# Mus musculus Timeless (Protein timeless homolog) [Q9R1X4]

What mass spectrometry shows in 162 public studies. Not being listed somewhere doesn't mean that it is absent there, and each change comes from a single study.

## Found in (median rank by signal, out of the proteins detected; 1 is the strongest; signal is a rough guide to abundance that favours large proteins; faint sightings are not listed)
* MIN6 cells [rank 530 of 8300 (1 study)]
* B cells [rank 1000 of 7500 (1 study)]
* CGR8 cells [rank 1000 of 6000 (1 study)]
* spermatocytes [rank 1200 of 7000 (1 study)]
* somites [rank 1500 of 7500 (1 study)]
* posterior presomitic mesoderm [rank 1600 of 7400 (1 study)]
* gastruloids [rank 1300 of 5000 (1 study)]
* MH22a cells [rank 1500 of 6300 (1 study)]
* anterior presomitic mesoderm [rank 1600 of 7500 (1 study)]
* neural stem cells [rank 1500 of 6200 (2 studies, 1200 to 1900)]
* ML-1 cells [rank 1600 of 7000 (1 study)]
* blood progenitor cells [rank 1800 of 8300 (1 study)]
* Hoxb8-derived macrophages [rank 1400 of 4300 (1 study)]
* MutuDC cells [rank 1700 of 6400 (1 study)]
* embryo head [rank 1900 of 7400 (1 study)]
* pluripotent stem cells [rank 1900 of 7000 (1 study)]
* head [rank 1700 of 5800 (1 study)]
* B16-F10 cells [rank 2000 of 7400 (1 study)]
* bone marrow pro/pre-B cells [rank 1500 of 4200 (1 study)]
* Neuro-2a cells [rank 2000 of 7200 (2 studies, 630 to 3500)]
* embryonic stem cells [rank 1700 of 5000 (24 studies, middle half 1500 to 2000)]
* embryo [rank 1900 of 5700 (1 study)]
* fibroblasts [rank 1700 of 4800 (1 study)]
* AML cells [rank 2000 of 5600 (1 study)]
* cortical GFP-negative cells [rank 1500 of 3200 (1 study)]
* lung tumor [rank 1800 of 4400 (1 study)]
* cytotoxic T cells [rank 2200 of 6600 (5 studies, 2000 to 2800)]
* pre-B cells [rank 1500 of 3100 (1 study)]
* neocortex [rank 2000 of 5100 (1 study)]
* Th2 cells [rank 2400 of 7200 (2 studies, 2000 to 2700)]
* activated CD4+ T cells [rank 2000 of 4600 (2 studies, 1300 to 2600)]
* spermatogonia [rank 2300 of 5900 (2 studies, 1800 to 2700)]
* T-cell blasts [rank 1900 of 4100 (1 study)]
* Hoxb8 progenitor cells [rank 2100 of 4800 (1 study)]
* preCFU-E bone marrow progenitors [rank 2000 of 4400 (1 study)]
* embryonic fibroblasts [rank 2400 of 6000 (12 studies, middle half 1900 to 3200)]
* retinal progenitor cells [rank 2200 of 4700 (1 study)]
* Ba/F3 cells [rank 2300 of 5300 (2 studies, 2200 to 2500)]
* testis [rank 2800 of 7200 (3 studies, 2800 to 5000)]
* preMegE bone marrow progenitors [rank 2100 of 4200 (1 study)]
* muscle stem cells [rank 2700 of 6900 (1 study)]
* CD8+ T cells [rank 2800 of 6800 (9 studies, middle half 1700 to 3000)]
* E0771 cells [rank 2600 of 6000 (1 study)]
* lymph node T cells [rank 2800 of 7000 (1 study)]
* CD4+ T cells [rank 2800 of 7100 (5 studies, 2300 to 4700)]
* bone marrow monocytes [rank 2300 of 4200 (1 study)]
* T cells [rank 2900 of 6800 (2 studies, 2800 to 3000)]
* activated B cells [rank 3100 of 7800 (2 studies, 2600 to 3600)]
* fetal liver HSPCs [rank 2000 of 3300 (1 study)]
* immortalized macrophages [rank 2500 of 4900 (1 study)]
* induced regulatory T cells [rank 2200 of 3800 (1 study)]
* LLC cells [rank 2700 of 5500 (1 study)]
* calvaria [rank 2500 of 4600 (1 study)]
* lung adenocarcinoma cells [rank 2700 of 5500 (1 study)]
* forearm bone [rank 3000 of 6400 (1 study)]
* NIH-3T3 cells [rank 3100 of 6800 (2 studies, 2800 to 3400)]
* mIMCD-3 cells [rank 2700 of 5100 (2 studies, 1800 to 3600)]
* thymus [rank 3400 of 7800 (3 studies, 1900 to 3400)]
* lineage-negative bone marrow cells [rank 2400 of 4000 (1 study)]
* CLU177 cells [rank 2500 of 4100 (1 study)]
* femur [rank 3100 of 6200 (1 study)]
* immortalized bone marrow-derived macrophages [rank 3000 of 5700 (2 studies, 2000 to 4000)]
* colon epithelial cells [rank 2700 of 4700 (1 study)]
* pelvis [rank 3200 of 6100 (1 study)]
* spleen [rank 3600 of 7500 (5 studies, 1200 to 4400)]
* hematopoietic progenitor cells [rank 3400 of 6600 (1 study)]
* BV-2 cells [rank 3300 of 6200 (3 studies, 2100 to 5500)]
* activated splenocytes [rank 3000 of 5000 (1 study)]
* spinal cord stem cell cultures [rank 3800 of 7700 (1 study)]
* iKras PDAC cells [rank 3200 of 5100 (1 study)]
* blastocyst [rank 3200 of 5100 (2 studies, 2700 to 3600)]
* bone marrow-derived macrophages [rank 3700 of 7000 (2 studies, 3400 to 4100)]
* bone marrow inflammatory monocytes [rank 3700 of 6700 (1 study)]
* spinal cord neural stem cells [rank 3400 of 5400 (1 study)]
* cardiac outflow tract [rank 3700 of 6200 (1 study)]
* RAW264.7 cells [rank 3500 of 5700 (2 studies, 3300 to 3700)]
* IMG microglial cells [rank 4200 of 8300 (1 study)]
* MEF cells [rank 3400 of 5100 (1 study)]
* bone marrow [rank 4100 of 7600 (2 studies, 3200 to 5000)]
* round spermatids [rank 4100 of 7000 (1 study)]
* Th17 cells [rank 3800 of 6000 (1 study)]
* γδT17 cells [rank 4000 of 6100 (1 study)]
* J774A.1 cells [rank 3900 of 5900 (1 study)]
* hepatoma cells [rank 4900 of 8600 (1 study)]
* C2C12 cells [rank 4600 of 7200 (1 study)]

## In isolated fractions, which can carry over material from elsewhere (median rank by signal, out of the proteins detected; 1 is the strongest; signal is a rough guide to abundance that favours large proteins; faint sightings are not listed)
* early differentiated embryonic stem cells, chromatin [rank 660 of 4200 (1 study)]
* epiblast stem cells, chromatin [rank 790 of 4000 (1 study)]
* embryonic stem cells, chromatin [rank 840 of 3900 (4 studies, 400 to 1100)]
* embryonic stem cells, nucleus [rank 1200 of 4200 (1 study)]
* stem cells, chromatin [rank 1200 of 4600 (1 study)]
* bone marrow, cytoplasm [rank 2300 of 8000 (1 study)]

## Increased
* primary B cells from mouse lymph nodes; activated vs naive: 64-fold (n=3)
* CD19+ B cells sorted from lymph nodes of adult C57BL/6 mice; LPS and IL-4 (24 h) vs naive: 24-fold (n=3)
* B cells purified from lymph nodes of adult C57BL/6 mice; anti-CD40 (40 h) vs naive: 16-fold (n=3)
* B cells purified from lymph nodes of adult C57BL/6 mice; anti-CD40 + IL-4 (40 h) vs naive: 39-fold (n=3)
* B cells purified from lymph nodes of adult C57BL/6 mice; anti-IgM (40 h) vs naive: 64-fold (n=3)
* B cells purified from lymph nodes of adult C57BL/6 mice; anti-IgM + anti-CD40 (40 h) vs naive: 63-fold (n=3); this study has 2 more such comparisons
* blastocysts from C57BL/6J female x PWK/PhJ male mice, cultured in vitro from 8-cell embryos vs full-grown oocytes of C57BL/6J female mice; blastocyst vs full-grown oocyte: 2.8-fold (n=2)
* CD8+ T cells from wild-type mice; CD3/CD28 stimulation for 48 h vs not stimulated, Foxk1 knockout: 7-fold (n=4)
* decellularized extracellular matrix of colon from mice; DSS colitis day 80 vs healthy: 2.2-fold (n=5)
* sorted male germ cells from mouse testis; round spermatids vs late diplotene spermatocytes: 2.4-fold (n=3)

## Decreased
* splenic B cells from Cd23-cre mice activated for 24 h on CD40L-expressing feeder cells with IL-4; Eif4a1 knockout vs wild type: 1.6-fold (n=3)
* primary B cells from mouse lymph nodes; MYCi361 vs untreated, both activated: 4.8-fold (n=3)
* splenic CD23+ B cells from mice, purified and stimulated in vitro; TLR9 ligand added vs none, in wild-type B cells stimulated with anti-IgM and anti-CD40: 1.6-fold (n=4)
* splenic CD23+ B cells from mice, purified and stimulated in vitro; TLR9 ligand added vs none, in Rock1 knockout B cells stimulated with anti-IgM and anti-CD40: 1.7-fold (n=4)
* mouse Ba/F3 cells expressing FLT3-ITD with the insertion in the juxtamembrane domain; quizartinib (24 h) vs untreated: 1.8-fold (n=4)
* mouse brain endothelial bEnd.3 cells; 5 uM corticosterone (24 h) vs medium control: 1.8-fold (n=5)
* cytoplasmic fraction of bone marrow cells from INR leukemic mice co-cultured with bone marrow endothelial cells; Compound 27 Elovl1 inhibitor (5 days) vs vehicle: 1.7-fold (n=3)
* primary CD4+ T cells from mice transduced with an empty vector; CD3/CD28 activation for 48 h vs non-stimulated, empty vector: 1.7-fold (n=4)
* CD8 T cells from spleen of mice; Ant2 knockout vs wild type: quantified only in Wild type (n=5)
* mouse EPP2 pancreatic cancer cells with doxycycline-induced Cas9; Ctu1 knockout vs control, both with 50 nM rapamycin: 1.7-fold (n=5)
* mouse EPP2 pancreatic cancer cells with doxycycline-induced Cas9; Elp3 knockout vs control, both with 50 nM rapamycin: 1.8-fold (n=5)
* neutrophils differentiated from mouse Hoxb8 cells for 4 days vs mouse Hoxb8 cell-derived progenitors, before differentiation; day 4 neutrophils vs day 0 progenitors, control cells: 8.2-fold (n=3)
* mini-gut organoids grown from mouse Lgr5+ intestinal stem cells in Matrigel; differentiated enterocyte-like state (Wnt inhibition with IWP-2) vs crypt-like state (Wnt stimulation with CHIR99021): quantified only in crypt-like (n=3)
* mini-gut organoids grown in Matrigel from mouse Lgr5+ intestinal stem cells; differentiated (Wnt inhibition, IWP-2) vs crypt-like (Wnt stimulation, CHIR99021): quantified only in Crypt-like (n=3)
* J774.2 mouse macrophage cells; Mycobacterium tuberculosis infection (MOI 5, 24 h) vs uninfected: 1.6-fold (n=3)
* mouse macrophages in culture; Neisseria OMVs (50 µg/mL, 24 h) vs PBS: 12-fold (n=3)
* cultured primary mouse mast cells; IL-4 vs untreated: 1.8-fold (n=4)
* cultured primary mouse mast cells; IgE and IL-4 vs untreated: 2.6-fold (n=4)
* cultured primary mouse mast cells; IgE and IL-33 vs untreated: 1.5-fold (n=4)
* cultured primary mouse mast cells; IgE, IL-4 and IL-33 vs untreated: 2.6-fold (n=4)
* mouse embryonic fibroblast (MEF) cells; osmotic stress (sucrose 450 mosm/L, 24 h) vs control medium, both mock transfected: 2-fold (n=5)
* mouse embryonic fibroblast (MEF) cells; osmotic stress (sucrose 450 mosm/L, 24 h) vs control medium, both Bpgm knockdown: 1.9-fold (n=5)
* oocyte-like cells (mini-oocytes) induced in culture from mouse embryonic stem cells vs fully grown oocytes collected from ovaries of mice; 4F mini-oocytes (day 21) vs in vivo fully grown oocytes: 2.5-fold (n=3)
* oocyte-like cells (mini-oocytes) induced in culture from mouse embryonic stem cells vs fully grown oocytes collected from ovaries of mice; 8F mini-oocytes (day 21) vs in vivo fully grown oocytes: 3.1-fold (n=3)
* neocortex lysate of CD-1 mice; E15.5 vs E14: 2.6-fold (n=3)
* mouse NIH/3T3 fibroblasts; cycloheximide vs control: 1.8-fold (n=4)
* RAW264.7-Dox-Cas9 mouse macrophage cells with Cas9 induced by doxycycline; LPS vs untreated, in ROSA control knockout cells: 1.5-fold (n=3)
* back skin of adult mice; imiquimod with vehicle gel vs vehicle gel only: 1.6-fold (n=6)
* sorted male germ cells from mouse testis; zygotene vs leptotene spermatocytes: 2-fold (n=3)
* sorted male germ cells from mouse testis; early diplotene vs late pachytene spermatocytes: 1.7-fold (n=3)
* spleen of C57BL/6J mice; 8 weeks vs 4 weeks of age: 1.7-fold (n=10)
* splenic B cells from adult C57BL/6J mice; fluvastatin pre-treatment vs none, both LPS + IL-4 in cholesterol-free medium: 1.7-fold (n=4)

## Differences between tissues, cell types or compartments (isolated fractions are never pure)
* Mus musculus bone marrow monocytes; CD11b-high vs CD11b-low precursors, both from control mice: 2.9-fold lower (n=4)
* Mus musculus; GFP-positive interneurons vs GFP-negative cells, both from sham mice: 1.8-fold higher (n=6)
* mouse neural stem cells; nucleus vs cytosol: 1.9-fold lower (n=4)
* Mus musculus T-cell blasts; exosomes vs parental cell lysate: 28-fold lower (n=3)
* Mus musculus T-cell blasts; TIS vs parental cell lysate: 4.7-fold lower (n=3)
* Mus musculus T-cell blasts; exosomes vs parental cell lysate: 3.8-fold lower (n=3)

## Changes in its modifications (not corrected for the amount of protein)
* S1070 phosphorylation (Q9R1X4): ULK1/ULK2 double knockout mouse embryonic fibroblasts; HBSS starvation (1 h) vs fed DMEM, in ULK1-re-expressing cells: 2.6-fold higher (n=5)
* S1165 phosphorylation (Q9R1X4): mouse NMuMG mammary epithelial cells stably expressing the indicated construct; Fgfr2 lacking exon 18 overexpression vs GFP: 2.1-fold lower (n=4)
* S1165 phosphorylation (Q9R1X4): mouse NMuMG mammary epithelial cells stably expressing the indicated construct; Fgfr2 lacking exon 18 fused to Bicc1 vs full-length Fgfr2 fused to Bicc1: 2.1-fold lower (n=3)